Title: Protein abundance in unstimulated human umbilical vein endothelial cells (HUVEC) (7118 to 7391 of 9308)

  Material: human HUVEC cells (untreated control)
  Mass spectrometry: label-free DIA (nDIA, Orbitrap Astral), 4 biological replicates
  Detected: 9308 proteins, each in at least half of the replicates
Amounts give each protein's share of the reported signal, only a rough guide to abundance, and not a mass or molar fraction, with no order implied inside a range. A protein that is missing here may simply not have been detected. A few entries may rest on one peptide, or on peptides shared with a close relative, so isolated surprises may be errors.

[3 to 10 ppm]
  ABHD13, Protein ABHD13 [Q7L211]
  ACTR5, Actin-related protein 5 [Q9H9F9]
  ACTR6, Actin-related protein 6 [Q9GZN1]
  ADCK5, Uncharacterized aarF domain-containing protein kinase 5 [Q3MIX3]
  AHRR, Aryl hydrocarbon receptor repressor [A9YTQ3]
  ALG14, UDP-N-acetylglucosamine transferase subunit ALG14 [Q96F25]
  ALKBH3, Alpha-ketoglutarate-dependent dioxygenase alkB homolog 3 [Q96Q83]
  AMMECR1L, AMMECR1-like protein [Q6DCA0]
  AMN1, Protein AMN1 homolog [Q8IY45]
  ANKRD26, Ankyrin repeat domain-containing protein 26 [Q9UPS8]
  ANKRD46, Ankyrin repeat domain-containing protein 46 [Q86W74]
  ANTXR1, Anthrax toxin receptor 1 [Q9H6X2]
  APLF, Aprataxin and PNK-like factor [Q8IW19]
  ARNT, Aryl hydrocarbon receptor nuclear translocator [P27540]
  AS3MT, Arsenite methyltransferase [Q9HBK9]
  ATXN1L, Ataxin-1-like [P0C7T5]
  B4GALT2, Beta-1,4-galactosyltransferase 2 [O60909]
  BBS2, BBSome complex member BBS2 [Q9BXC9]
  BBS9, Protein PTHB1 [Q3SYG4]
  BDH1, D-beta-hydroxybutyrate dehydrogenase, mitochondrial [Q02338]
  BLTP1, Bridge-like lipid transfer protein family member 1 [Q2LD37]
  BMP7, Bone morphogenetic protein 7 [P18075]
  BTRC, F-box/WD repeat-containing protein 1A [Q9Y297]
  CA13, Carbonic anhydrase 13 [Q8N1Q1]
  CA8, Carbonic anhydrase-related protein [P35219]
  CCDC126, Coiled-coil domain-containing protein 126 [Q96EE4]
  CCDC85B, Coiled-coil domain-containing protein 85B [Q15834]
  CCNT2, Cyclin-T2 [O60583]
  CD34, Hematopoietic progenitor cell antigen CD34 [P28906]
  CDC45, Cell division control protein 45 homolog [O75419]
  CDCA7L, Cell division cycle-associated 7-like protein [Q96GN5]
  CDK5RAP2, CDK5 regulatory subunit-associated protein 2 [Q96SN8]
  CEBPZOS, Protein CEBPZOS [A8MTT3]
  CEP76, Centrosomal protein of 76 kDa [Q8TAP6]
  CEP85, Centrosomal protein of 85 kDa [Q6P2H3]
  CES2, Cocaine esterase [O00748]
  CIR1, Corepressor interacting with RBPJ 1 [Q86X95]
  CLIC2, Chloride intracellular channel protein 2 [O15247]
  CMTR2, Cap-specific mRNA (nucleoside-2'-O-)-methyltransferase 2 [Q8IYT2]
  CNTLN, Centlein [Q9NXG0]
  COQ6, Ubiquinone biosynthesis monooxygenase COQ6, mitochondrial [Q9Y2Z9]
  CRACR2A, EF-hand calcium-binding domain-containing protein 4B [Q9BSW2]
  CYBA, Cytochrome b-245 light chain [P13498]
  DBNDD1, Dysbindin domain-containing protein 1 [Q9H9R9]
  DCAF10, DDB1- and CUL4-associated factor 10 [Q5QP82]
  DDR1, Epithelial discoidin domain-containing receptor 1 [Q08345]
  DENND2B, DENN domain-containing protein 2B [P78524]
  DENND4B, DENN domain-containing protein 4B [O75064]
  DHRS9, Dehydrogenase/reductase SDR family member 9 [Q9BPW9]
  DHX32, Putative pre-mRNA-splicing factor ATP-dependent RNA helicase DHX32 [Q7L7V1]
  DIPK1B, Divergent protein kinase domain 1B [Q5VUD6]
  DNAH6, Dynein axonemal heavy chain 6 [Q9C0G6]
  DOK1, Docking protein 1 [Q99704]
  DSE, Dermatan-sulfate epimerase [Q9UL01]
  DSTYK, Dual serine/threonine and tyrosine protein kinase [Q6XUX3]
  DTD2, D-aminoacyl-tRNA deacylase 2 [Q96FN9]
  DTX3, Probable E3 ubiquitin-protein ligase DTX3 [Q8N9I9]
  DUSP11, RNA/RNP complex-1-interacting phosphatase [O75319]
  DYRK1A, Dual specificity tyrosine-phosphorylation-regulated kinase 1A [Q13627]
  EDEM2, ER degradation-enhancing alpha-mannosidase-like protein 2 [Q9BV94]
  EDRF1, Erythroid differentiation-related factor 1 [Q3B7T1]
  ELAPOR2, Endosome/lysosome-associated apoptosis and autophagy regulator family member 2 [A8MWY0]
  ELK3, ETS domain-containing protein Elk-3 [P41970]
  ENGASE, Cytosolic endo-beta-N-acetylglucosaminidase [Q8NFI3]
  ESRRB, Steroid hormone receptor ERR2 [O95718]
  F13A1, Coagulation factor XIII A chain [P00488]
  FAIM, Fas apoptotic inhibitory molecule 1 [Q9NVQ4]
  FAM174A, Membrane protein FAM174A [Q8TBP5]
  FAM222B, Protein FAM222B [Q8WU58]
  FAS, Tumor necrosis factor receptor superfamily member 6 [P25445]
  FASTKD1, FAST kinase domain-containing protein 1, mitochondrial [Q53R41]
  FBXL19, F-box/LRR-repeat protein 19 [Q6PCT2]
  FERRY3, Ferry endosomal RAB5 effector complex subunit 3 [Q9NQ89]
  FGFR1, Fibroblast growth factor receptor 1 [P11362]
  FMNL1, Formin-like protein 1 [O95466]
  FPGT, Fucose-1-phosphate guanylyltransferase [O14772]
  FSAF1, 40S small subunit processome assembly factor 1 [Q8NDD1]
  GALNT4, Polypeptide N-acetylgalactosaminyltransferase 4 [Q8N4A0]
  GDPD1, Lysophospholipase D GDPD1 [Q8N9F7]
  GFOD1, Glucose-fructose oxidoreductase domain-containing protein 1 [Q9NXC2]
  GORAB, RAB6-interacting golgin [Q5T7V8]
  GPR180, Integral membrane protein GPR180 [Q86V85]
  GPRC5B, G-protein coupled receptor family C group 5 member B [Q9NZH0]
  GRAMD1B, Protein Aster-B [Q3KR37]
  GRAMD4, GRAM domain-containing protein 4 [Q6IC98]
  GTPBP3, 5-taurinomethyluridine-[tRNA] synthase subunit GTPB3, mitochondrial [Q969Y2]
  HAUS2, HAUS augmin-like complex subunit 2 [Q9NVX0]
  HDAC5, Histone deacetylase 5 [Q9UQL6]
  HEG1, Protein HEG homolog 1 [Q9ULI3]
  ICOSLG, ICOS ligand [O75144]
  IFIT1, Antiviral innate immune response effector IFIT1 [P09914]
  IFT56, Intraflagellar transport protein 56 [A0AVF1]
  IFT70A, Intraflagellar transport protein 70A [Q86WT1]
  IGFBP2, Insulin-like growth factor-binding protein 2 [P18065]
  IL17D, Interleukin-17D [Q8TAD2]
  IL17RA, Interleukin-17 receptor A [Q96F46]
  IL3RA, Interleukin-3 receptor subunit alpha [P26951]
  INHBA, Inhibin beta A chain [P08476]
  ISG20, Interferon-stimulated gene 20 kDa protein [Q96AZ6]
  ITFG2, KICSTOR complex protein ITFG2 [Q969R8]
  JMY, Junction-mediating and -regulatory protein [Q8N9B5]
  KAT14, Cysteine-rich protein 2-binding protein [Q9H8E8]
  KAT6A, Histone acetyltransferase KAT6A [Q92794]
  KCTD9, BTB/POZ domain-containing protein KCTD9 [Q7L273]
  KDM6A, Lysine-specific demethylase 6A [O15550]
  KLF13, Krueppel-like factor 13 [Q9Y2Y9]
  KRIT1, Krev interaction trapped protein 1 [O00522]
  KRT9, Keratin, type I cytoskeletal 9 [P35527]
  LATS2, Serine/threonine-protein kinase LATS2 [Q9NRM7]
  LENG9, Leukocyte receptor cluster member 9 [Q96B70]
  LNX2, Ligand of Numb protein X 2 [Q8N448]
  LYSMD1, LysM and putative peptidoglycan-binding domain-containing protein 1 [Q96S90]
  MAGED4, Melanoma-associated antigen D4 [Q96JG8]
  MALSU1, Mitochondrial assembly of ribosomal large subunit protein 1 [Q96EH3]
  MARVELD1, MARVEL domain-containing protein 1 [Q9BSK0]
  MASTL, Serine/threonine-protein kinase greatwall [Q96GX5]
  MBTPS1, Membrane-bound transcription factor site-1 protease [Q14703]
  MECOM, Histone-lysine N-methyltransferase MECOM [Q03112]
  MEF2C, Myocyte-specific enhancer factor 2C [Q06413]
  METTL17, Ribosome assembly protein METTL17, mitochondrial [Q9H7H0]
  MGAT5, Alpha-1,6-mannosylglycoprotein 6-beta-N-acetylglucosaminyltransferase A [Q09328]
  MIB2, E3 ubiquitin-protein ligase MIB2 [Q96AX9]
  MICB, MHC class I polypeptide-related sequence B [Q29980]
  MRPL35, Large ribosomal subunit protein bL35m [Q9NZE8]
  MRPL42, Large ribosomal subunit protein mL42 [Q9Y6G3]
  MSL2, E3 ubiquitin-protein ligase MSL2 [Q9HCI7]
  MTERF3, Transcription termination factor 3, mitochondrial [Q96E29]
  MTRF1, Peptide chain release factor 1, mitochondrial [O75570]
  MTUS1, Microtubule-associated tumor suppressor 1 [Q9ULD2]
  MZT2A, Mitotic-spindle organizing protein 2A [Q6P582]
  NBL1, Neuroblastoma suppressor of tumorigenicity 1 [P41271]
  NCAPD3, Condensin-2 complex subunit D3 [P42695]
  NDEL1, Nuclear distribution protein nudE-like 1 [Q9GZM8]
  NDST1, Bifunctional heparan sulfate N-deacetylase/N-sulfotransferase 1 [P52848]
  NEIL2, Endonuclease 8-like 2 [Q969S2]
  NEK3, Serine/threonine-protein kinase Nek3 [P51956]
  NEMP1, Nuclear envelope integral membrane protein 1 [O14524]
  NEURL4, Neuralized-like protein 4 [Q96JN8]
  NFATC2, Nuclear factor of activated T-cells, cytoplasmic 2 [Q13469]
  NOA1, Nitric oxide-associated protein 1 [Q8NC60]
  NOCT, Nocturnin [Q9UK39]
  NOL12, Nucleolar protein 12 [Q9UGY1]
  NPHP3, Nephrocystin-3 [Q7Z494]
  NTAQ1, Protein N-terminal glutamine amidohydrolase [Q96HA8]
  NTN4, Netrin-4 [Q9HB63]
  NUDT11, Diphosphoinositol polyphosphate phosphohydrolase 3-beta [Q96G61]
  PAN3, PAN2-PAN3 deadenylation complex subunit PAN3 [Q58A45]
  PAPOLG, Poly(A) polymerase gamma [Q9BWT3]
  PASK, PAS domain-containing serine/threonine-protein kinase [Q96RG2]
  PAXIP1, PAX-interacting protein 1 [Q6ZW49]
  PDE2A, cGMP-dependent 3',5'-cyclic phosphodiesterase [O00408]
  PGAP1, GPI inositol-deacylase [Q75T13]
  PHETA2, Sesquipedalian-2 [Q6ICB4]
  PJA2, E3 ubiquitin-protein ligase Praja-2 [O43164]
  PKN3, Serine/threonine-protein kinase N3 [Q6P5Z2]
  PLCB4, 1-phosphatidylinositol 4,5-bisphosphate phosphodiesterase beta-4 [Q15147]
  PLPP6, Polyisoprenoid diphosphate/phosphate phosphohydrolase PLPP6 [Q8IY26]
  PLXNA3, Plexin-A3 [P51805]
  PMM1, Phosphomannomutase 1 [Q92871]
  POGK, Pogo transposable element with KRAB domain [Q9P215]
  POM121, Nuclear envelope pore membrane protein POM 121 [Q96HA1]
  POMK, Protein O-mannose kinase [Q9H5K3]
  PPTC7, Protein phosphatase PTC7 homolog [Q8NI37]
  PRICKLE1, Prickle-like protein 1 [Q96MT3]
  PRKCH, Protein kinase C eta type [P24723]
  PRMT9, Protein arginine N-methyltransferase 9 [Q6P2P2]
  PTGER4, Prostaglandin E2 receptor EP4 subtype [P35408]
  PTPRS, Receptor-type tyrosine-protein phosphatase S [Q13332]
  PWWP2A, PWWP domain-containing protein 2A [Q96N64]
  RAB28, Ras-related protein Rab-28 [P51157]
  RAB3IP, Rab-3A-interacting protein [Q96QF0]
  RBIS, Ribosomal biogenesis factor [Q8N0T1]
  RBKS, Ribokinase [Q9H477]
  RBL2, Retinoblastoma-like protein 2 [Q08999]
  RBM41, RNA-binding protein 41 [Q96IZ5]
  RECK, Reversion-inducing cysteine-rich protein with Kazal motifs [O95980]
  RELL1, RELT-like protein 1 [Q8IUW5]
  RGP1, RAB6A-GEF complex partner protein 2 [Q92546]
  RGS20, Regulator of G-protein signaling 20 [O76081]
  RHBDD2, Rhomboid domain-containing protein 2 [Q6NTF9]
  RNASEL, 2-5A-dependent ribonuclease [Q05823]
  RP9, Retinitis pigmentosa 9 protein [Q8TA86]
  RPS6KA2, Ribosomal protein S6 kinase alpha-2 [Q15349]
  RRN3, RNA polymerase I-specific transcription initiation factor RRN3 [Q9NYV6]
  RSPRY1, RING finger and SPRY domain-containing protein 1 [Q96DX4]
  RTKN, Rhotekin [Q9BST9]
  RWDD2B, RWD domain-containing protein 2B [P57060]
  SAP30L, Histone deacetylase complex subunit SAP30L [Q9HAJ7]
  SCARA3, Scavenger receptor class A member 3 [Q6AZY7]
  SECISBP2, Selenocysteine insertion sequence-binding protein 2 [Q96T21]
  SELENOW, Selenoprotein W [P63302]
  SEMA3F, Semaphorin-3F [Q13275]
  SGMS1, Phosphatidylcholine:ceramide cholinephosphotransferase 1 [Q86VZ5]
  SGPP1, Sphingosine-1-phosphate phosphatase 1 [Q9BX95]
  SH2B3, SH2B adapter protein 3 [Q9UQQ2]
  SH3PXD2A, SH3 and PX domain-containing protein 2A [Q5TCZ1]
  SHROOM1, Protein Shroom1 [Q2M3G4]
  SIRT1, NAD-dependent protein deacetylase sirtuin-1 [Q96EB6]
  SLBP, Histone RNA hairpin-binding protein [Q14493]
  SLC19A1, Reduced folate transporter [P41440]
  SLC20A2, Sodium-dependent phosphate transporter 2 [Q08357]
  SLC25A35, Solute carrier family 25 member 35 [Q3KQZ1]
  SLC25A44, Solute carrier family 25 member 44 [Q96H78]
  SLC25A46, Mitochondrial outer membrane protein SLC25A46 [Q96AG3]
  SLC26A2, Sulfate transporter [P50443]
  SLC35D1, Nucleotide sugar transporter SLC35D1 [Q9NTN3]
  SLC36A1, Proton-coupled amino acid transporter 1 [Q7Z2H8]
  SLC38A5, Sodium-coupled neutral amino acid transporter 5 [Q8WUX1]
  SLC38A7, Sodium-coupled neutral amino acid transporter 7 [Q9NVC3]
  SLC6A8, Sodium- and chloride-dependent creatine transporter 1 [P48029]
  SLC7A14, Solute carrier family 7 member 14 [Q8TBB6]
  SLC7A6OS, Probable RNA polymerase II nuclear localization protein SLC7A6OS [Q96CW6]
  SMIM7, Small integral membrane protein 7 [Q9BQ49]
  SMPDL3B, Acid sphingomyelinase-like phosphodiesterase 3b [Q92485]
  SMYD4, Protein-lysine N-methyltransferase SMYD4 [Q8IYR2]
  SNX25, Sorting nexin-25 [Q9H3E2]
  SP3, Transcription factor Sp3 [Q02447]
  SPAG5, Sperm-associated antigen 5 [Q96R06]
  SPATA2L, Spermatogenesis-associated protein 2-like protein [Q8IUW3]
  SPHK2, Sphingosine kinase 2 [Q9NRA0]
  SREBF2, Sterol regulatory element-binding protein 2 [Q12772]
  ST6GALNAC3, Alpha-N-acetylgalactosaminide alpha-2,6-sialyltransferase 3 [Q8NDV1]
  ST7, Suppressor of tumorigenicity 7 protein [Q9NRC1]
  STARD10, START domain-containing protein 10 [Q9Y365]
  STK11, Serine/threonine-protein kinase STK11 [Q15831]
  STN1, CST complex subunit STN1 [Q9H668]
  SV2A, Synaptic vesicle glycoprotein 2A [Q7L0J3]
  SYDE1, Rho GTPase-activating protein SYDE1 [Q6ZW31]
  TAF1, Transcription initiation factor TFIID subunit 1 [P21675]
  TATDN2, 3'-5' RNA nuclease TATDN2 [Q93075]
  TBXAS1, Thromboxane-A synthase [P24557]
  TLK1, Serine/threonine-protein kinase tousled-like 1 [Q9UKI8]
  TMEM185B, Transmembrane protein 185B [Q9H7F4]
  TMEM243, Transmembrane protein 243 [Q9BU79]
  TMEM9, Proton-transporting V-type ATPase complex assembly regulator TMEM9 [Q9P0T7]
  TOR2A, Torsin-2A [Q5JU69]
  TPD52, Tumor protein D52 [P55327]
  TPST2, Protein-tyrosine sulfotransferase 2 [O60704]
  TRPC4, Short transient receptor potential channel 4 [Q9UBN4]
  TTC14, Tetratricopeptide repeat protein 14 [Q96N46]
  TTC39C, Tetratricopeptide repeat protein 39C [Q8N584]
  TUBGCP5, Gamma-tubulin complex component 5 [Q96RT8]
  TUSC1, Tumor suppressor candidate gene 1 protein [Q2TAM9]
  TVP23B, Golgi apparatus membrane protein TVP23 homolog B [Q9NYZ1]
  TXNRD3, Thioredoxin reductase 3 [Q86VQ6]
  ULK3, Serine/threonine-protein kinase ULK3 [Q6PHR2]
  UNC119, Protein unc-119 homolog A [Q13432]
  UPRT, Uracil phosphoribosyltransferase homolog [Q96BW1]
  USP20, Ubiquitin carboxyl-terminal hydrolase 20 [Q9Y2K6]
  USP33, Ubiquitin carboxyl-terminal hydrolase 33 [Q8TEY7]
  UTP23, rRNA-processing protein UTP23 homolog [Q9BRU9]
  VPS13B, Intermembrane lipid transfer protein VPS13B [Q7Z7G8]
  VPS54, Vacuolar protein sorting-associated protein 54 [Q9P1Q0]
  WDR20, WD repeat-containing protein 20 [Q8TBZ3]
  WDR24, GATOR2 complex protein WDR24 [Q96S15]
  WDR59, GATOR2 complex protein WDR59 [Q6PJI9]
  WDR73, Integrator complex assembly factor WDR73 [Q6P4I2]
  XYLT2, Xylosyltransferase 2 [Q9H1B5]
  YY2, Transcription factor YY2 [O15391]
  ZBTB1, Zinc finger and BTB domain-containing protein 1 [Q9Y2K1]
  ZBTB33, Transcriptional regulator Kaiso [Q86T24]
  ZBTB40, Zinc finger and BTB domain-containing protein 40 [Q9NUA8]
  ZDHHC17, Palmitoyltransferase ZDHHC17 [Q8IUH5]
  ZDHHC18, Palmitoyltransferase ZDHHC18 [Q9NUE0]
  ZEB2, Zinc finger E-box-binding homeobox 2 [O60315]
  ZFY, Zinc finger Y-chromosomal protein [P08048]
  ZFYVE21, Zinc finger FYVE domain-containing protein 21 [Q9BQ24]
  ZHX2, Zinc fingers and homeoboxes protein 2 [Q9Y6X8]
  ZMIZ1, Zinc finger MIZ domain-containing protein 1 [Q9ULJ6]
  ZNF24, Zinc finger protein 24 [P17028]
  ZNF48, Zinc finger protein 48 [Q96MX3]
  ZNF644, Zinc finger protein 644 [Q9H582]
  ZNHIT6, Box C/D snoRNA protein 1 [Q9NWK9]
  ZSCAN26, Zinc finger and SCAN domain-containing protein 26 [Q16670]